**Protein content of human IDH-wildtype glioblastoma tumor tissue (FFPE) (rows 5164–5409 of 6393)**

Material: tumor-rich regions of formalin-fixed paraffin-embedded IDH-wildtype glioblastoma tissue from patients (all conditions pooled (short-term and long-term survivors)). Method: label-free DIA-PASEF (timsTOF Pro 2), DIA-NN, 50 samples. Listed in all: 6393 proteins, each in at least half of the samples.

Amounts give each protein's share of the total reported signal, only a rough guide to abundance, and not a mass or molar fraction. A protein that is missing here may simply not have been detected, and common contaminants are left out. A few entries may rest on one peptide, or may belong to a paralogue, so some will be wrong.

• PIK3CD — 15 ppm, seen in 37 of 50
• DIRC2 — 15 ppm, seen in 48 of 50
• ZEB2 — 15 ppm, seen in 46 of 50
• MAK16 — 15 ppm, seen in 45 of 50
• RLTPR — 15 ppm, seen in 28 of 50
• LOXL2 — 15 ppm, seen in 28 of 50
• BLOC1S2 — 15 ppm, seen in 42 of 50
• GTF3C4 — 15 ppm, seen in 41 of 50
• USP48 — 15 ppm, seen in 44 of 50
• EVL — 15 ppm, seen in 43 of 50
• TMEM35 — 15 ppm, seen in 36 of 50
• MAPK12 — 15 ppm, seen in 43 of 50
• WDR6 — 15 ppm, seen in 47 of 50
• CANT1 — 15 ppm, seen in 36 of 50
• IQSEC2 — 15 ppm, seen in 34 of 50
• DPF2 — 15 ppm, seen in 35 of 50
• URI1 — 15 ppm, seen in 44 of 50
• BAI1 — 15 ppm, seen in 37 of 50
• RNF20 — 15 ppm, seen in 49 of 50
• PIP5K1A — 15 ppm, seen in 47 of 50
• RAB9B — 15 ppm, seen in 31 of 50
• SCAP — 15 ppm, seen in 49 of 50
• TTYH2 — 15 ppm, seen in 42 of 50
• TTC9 — 15 ppm, seen in 49 of 50
• FBXO3 — 15 ppm, seen in 48 of 50
• CHCHD6 — 15 ppm, seen in 45 of 50
• ABCB1 — 15 ppm, seen in 38 of 50
• HAAO — 15 ppm, seen in 35 of 50
• FBLN2 — 15 ppm, seen in 38 of 50
• GCC2 — 15 ppm
• CCK — 15 ppm, seen in 31 of 50
• NOC2L — 15 ppm, seen in 46 of 50
• REPS2 — 15 ppm, seen in 34 of 50
• SERPINA6 — 15 ppm, seen in 41 of 50
• VPS37B — 15 ppm, seen in 49 of 50
• POMT1 — 15 ppm, seen in 44 of 50
• MYBPC2 — 15 ppm, seen in 42 of 50
• EXOSC7 — 15 ppm, seen in 41 of 50
• RTN4RL2 — 15 ppm, seen in 32 of 50
• KCTD16 — 15 ppm, seen in 30 of 50
• GRAMD1A — 15 ppm, seen in 49 of 50
• PDE1C — 15 ppm, seen in 44 of 50
• RGMA — 15 ppm, seen in 33 of 50
• SYNPO2 — 15 ppm, seen in 39 of 50
• TMSB10 — 15 ppm, seen in 46 of 50
• SLC12A7 — 15 ppm, seen in 31 of 50
• ZNFX1 — 15 ppm, seen in 43 of 50
• DVL3 — 15 ppm, seen in 45 of 50
• NUB1 — 15 ppm, seen in 48 of 50
• MX2 — 15 ppm, seen in 30 of 50
• LDHAL6B — 14 ppm, seen in 48 of 50
• INTS8 — 14 ppm, seen in 43 of 50
• AAGAB — 14 ppm, seen in 39 of 50
• TRIM33 — 14 ppm, seen in 44 of 50
• NHP2 — 14 ppm, seen in 47 of 50
• AGPAT9 — 14 ppm, seen in 42 of 50
• GRK6 — 14 ppm, seen in 48 of 50
• DAGLA — 14 ppm, seen in 35 of 50
• TRPM4 — 14 ppm, seen in 44 of 50
• SLC39A14 — 14 ppm, seen in 42 of 50
• COBLL1 — 14 ppm, seen in 44 of 50
• PRTFDC1 — 14 ppm, seen in 30 of 50
• TCF25 — 14 ppm, seen in 47 of 50
• UNC13B — 14 ppm, seen in 48 of 50
• HMBOX1 — 14 ppm, seen in 40 of 50
• CTIF — 14 ppm, seen in 42 of 50
• UBL7 — 14 ppm, seen in 39 of 50
• WIZ — 14 ppm, seen in 42 of 50
• TRAPPC2L — 14 ppm, seen in 38 of 50
• WDR33 — 14 ppm, seen in 49 of 50
• MRPL16 — 14 ppm, seen in 45 of 50
• CBX8 — 14 ppm, seen in 44 of 50
• HBQ1 — 14 ppm, seen in 30 of 50
• KCTD5 — 14 ppm, seen in 42 of 50
• DIDO1 — 14 ppm, seen in 47 of 50
• NFATC2 — 14 ppm, seen in 37 of 50
• GGA2 — 14 ppm, seen in 41 of 50
• IGHG3 — 14 ppm, seen in 46 of 50
• PROM1 — 14 ppm, seen in 44 of 50
• FAR1 — 14 ppm
• OGDHL — 14 ppm, seen in 29 of 50
• RINT1 — 14 ppm, seen in 48 of 50
• PCDH9 — 14 ppm, seen in 42 of 50
• PDE4B — 14 ppm, seen in 40 of 50
• MTHFR — 14 ppm, seen in 47 of 50
• VPS41 — 14 ppm, seen in 44 of 50
• FXYD6 — 14 ppm, seen in 38 of 50
• MTMR9 — 14 ppm, seen in 48 of 50
• CCDC127 — 14 ppm, seen in 49 of 50
• NKIRAS1 — 14 ppm, seen in 44 of 50
• CPXM1 — 14 ppm, seen in 30 of 50
• QRICH1 — 14 ppm, seen in 48 of 50
• CAMLG — 14 ppm
• PLCD4 — 14 ppm, seen in 40 of 50
• XXYLT1 — 14 ppm, seen in 42 of 50
• SRPK1 — 14 ppm, seen in 41 of 50
• SDC4 — 14 ppm, seen in 40 of 50
• MFI2 — 14 ppm, seen in 33 of 50
• EDEM3 — 14 ppm, seen in 39 of 50
• EFNB1 — 14 ppm, seen in 49 of 50
• MOB3A — 14 ppm, seen in 31 of 50
• CDK18 — 14 ppm, seen in 26 of 50
• TIAM2 — 14 ppm, seen in 44 of 50
• CSF1R — 14 ppm, seen in 45 of 50
• RGS10 — 14 ppm, seen in 49 of 50
• DAAM1 — 14 ppm, seen in 37 of 50
• PLEKHM2 — 14 ppm, seen in 48 of 50
• CRYBB1 — 14 ppm, seen in 43 of 50
• NUPL2 — 14 ppm, seen in 47 of 50
• CAMKK1 — 14 ppm, seen in 37 of 50
• BTAF1 — 14 ppm, seen in 49 of 50
• RBM6 — 14 ppm, seen in 42 of 50
• RPL36A — 14 ppm, seen in 38 of 50
• TRIP13 — 14 ppm, seen in 33 of 50
• DVL2 — 14 ppm, seen in 45 of 50
• ENGASE — 14 ppm, seen in 48 of 50
• DDX10 — 14 ppm, seen in 28 of 50
• NWD1 — 14 ppm, seen in 49 of 50
• AHSP — 14 ppm, seen in 40 of 50
• ANKH — 14 ppm, seen in 47 of 50
• DDX20 — 14 ppm, seen in 49 of 50
• ASUN — 14 ppm, seen in 49 of 50
• SLC35B4 — 14 ppm, seen in 39 of 50
• TOX4 — 14 ppm, seen in 46 of 50
• RTN2 — 14 ppm, seen in 47 of 50
• CAPN7 — 14 ppm, seen in 44 of 50
• TSC1 — 14 ppm, seen in 47 of 50
• SGSM1 — 14 ppm, seen in 43 of 50
• FYB — 14 ppm, seen in 45 of 50
• UCK1 — 14 ppm, seen in 30 of 50
• LPGAT1 — 14 ppm, seen in 49 of 50
• ASTN1 — 14 ppm, seen in 45 of 50
• COMMD4 — 14 ppm, seen in 46 of 50
• SMG8 — 14 ppm, seen in 49 of 50
• ARHGAP39 — 14 ppm, seen in 45 of 50
• EPHB3 — 14 ppm, seen in 35 of 50
• CCDC106 — 14 ppm, seen in 34 of 50
• DENND4B — 14 ppm
• LACTB — 14 ppm, seen in 48 of 50
• DEPDC5 — 14 ppm, seen in 33 of 50
• ABCD1 — 14 ppm
• CENPE — 14 ppm, seen in 33 of 50
• STIM2 — 14 ppm, seen in 48 of 50
• GCAT — 14 ppm, seen in 32 of 50
• SMARCD1 — 14 ppm, seen in 47 of 50
• PDCL3 — 14 ppm, seen in 45 of 50
• PPM1E — 14 ppm, seen in 43 of 50
• THAP11 — 14 ppm, seen in 43 of 50
• TSSC4 — 14 ppm, seen in 41 of 50
• RCL1 — 14 ppm, seen in 46 of 50
• SHARPIN — 14 ppm, seen in 39 of 50
• CDC40 — 14 ppm, seen in 44 of 50
• GGACT — 14 ppm, seen in 42 of 50
• EPX — 14 ppm, seen in 31 of 50
• DPCD — 14 ppm, seen in 35 of 50
• AKR7A3 — 14 ppm, seen in 38 of 50
• RBPJ — 14 ppm
• YRDC — 14 ppm, seen in 42 of 50
• PCIF1 — 14 ppm, seen in 39 of 50
• LPIN1 — 14 ppm, seen in 28 of 50
• TDRKH — 14 ppm, seen in 46 of 50
• PPFIA2 — 14 ppm, seen in 32 of 50
• EHMT2 — 14 ppm, seen in 33 of 50
• SORCS2 — 14 ppm, seen in 32 of 50
• HEATR5B — 14 ppm, seen in 43 of 50
• RXRB — 14 ppm, seen in 46 of 50
• EPG5 — 14 ppm, seen in 42 of 50
• CDC42SE2 — 14 ppm, seen in 49 of 50
• IRF2BP2 — 14 ppm, seen in 48 of 50
• JUP — 14 ppm, seen in 49 of 50
• CD36 — 14 ppm, seen in 40 of 50
• PAPSS2 — 13 ppm, seen in 48 of 50
• PPP1R10 — 13 ppm, seen in 48 of 50
• AGPAT6 — 13 ppm, seen in 40 of 50
• CAMK4 — 13 ppm, seen in 27 of 50
• PCDHGC5 — 13 ppm, seen in 46 of 50
• MKL2 — 13 ppm, seen in 46 of 50
• CHMP5 — 13 ppm, seen in 40 of 50
• MRPS5 — 13 ppm, seen in 47 of 50
• GIMAP1 — 13 ppm, seen in 48 of 50
• WBSCR16 — 13 ppm, seen in 48 of 50
• TRIM5 — 13 ppm, seen in 45 of 50
• THBS3 — 13 ppm, seen in 33 of 50
• GMPR — 13 ppm, seen in 47 of 50
• SULT4A1 — 13 ppm, seen in 32 of 50
• QRSL1 — 13 ppm, seen in 43 of 50
• JMJD6 — 13 ppm, seen in 41 of 50
• SYT12 — 13 ppm, seen in 26 of 50
• CLCN3 — 13 ppm, seen in 43 of 50
• SMAD4 — 13 ppm
• IL6ST — 13 ppm, seen in 34 of 50
• DNAJC17 — 13 ppm, seen in 48 of 50
• MCAT — 13 ppm, seen in 47 of 50
• AKAP8L — 13 ppm, seen in 48 of 50
• DUS3L — 13 ppm, seen in 48 of 50
• RPP30 — 13 ppm, seen in 46 of 50
• MRPL14 — 13 ppm, seen in 48 of 50
• FES — 13 ppm, seen in 45 of 50
• CEBPZ — 13 ppm, seen in 33 of 50
• GRM3 — 13 ppm, seen in 27 of 50
• AKAP8 — 13 ppm, seen in 48 of 50
• MTHFS — 13 ppm, seen in 47 of 50
• CDH5 — 13 ppm, seen in 33 of 50
• TERF2 — 13 ppm, seen in 46 of 50
• PI16 — 13 ppm, seen in 36 of 50
• PQBP1 — 13 ppm, seen in 49 of 50
• TLR2 — 13 ppm, seen in 39 of 50
• ZC3H7B — 13 ppm, seen in 46 of 50
• WDR63 — 13 ppm, seen in 29 of 50
• MRVI1 — 13 ppm, seen in 40 of 50
• TMEM63B — 13 ppm, seen in 41 of 50
• PFKFB3 — 13 ppm, seen in 33 of 50
• ISLR — 13 ppm, seen in 29 of 50
• TYROBP — 13 ppm, seen in 48 of 50
• TTC39B — 13 ppm, seen in 44 of 50
• ADAM22 — 13 ppm, seen in 43 of 50
• SEMA5A — 13 ppm, seen in 45 of 50
• COL16A1 — 13 ppm, seen in 35 of 50
• F5 — 13 ppm, seen in 41 of 50
• NMT2 — 13 ppm, seen in 44 of 50
• WARS2 — 13 ppm, seen in 47 of 50
• ZC3H18 — 13 ppm, seen in 49 of 50
• APLP1 — 13 ppm, seen in 34 of 50
• CRABP1 — 13 ppm, seen in 25 of 50
• OAS2 — 13 ppm, seen in 45 of 50
• PARL — 13 ppm, seen in 49 of 50
• LEPREL2 — 13 ppm, seen in 35 of 50
• BEND7 — 13 ppm, seen in 30 of 50
• MAP3K5 — 13 ppm, seen in 44 of 50
• ANGPTL2 — 13 ppm, seen in 43 of 50
• LYSMD2 — 13 ppm, seen in 44 of 50
• ANKLE2 — 13 ppm, seen in 48 of 50
• KIF13A — 13 ppm, seen in 41 of 50
• TMEM256 — 13 ppm, seen in 47 of 50
• LARP4B — 13 ppm
• PRKD2 — 13 ppm, seen in 45 of 50
• EXOSC4 — 13 ppm, seen in 47 of 50
• MON1A — 13 ppm, seen in 45 of 50
• MARK3 — 13 ppm, seen in 45 of 50
• PDE4DIP — 13 ppm, seen in 48 of 50
• SPEN — 13 ppm, seen in 48 of 50
• WDR73 — 13 ppm, seen in 36 of 50
• CASKIN2 — 13 ppm, seen in 41 of 50
• SMARCD3 — 13 ppm, seen in 47 of 50
• RHBDD1 — 13 ppm, seen in 36 of 50
• BMS1 — 13 ppm, seen in 46 of 50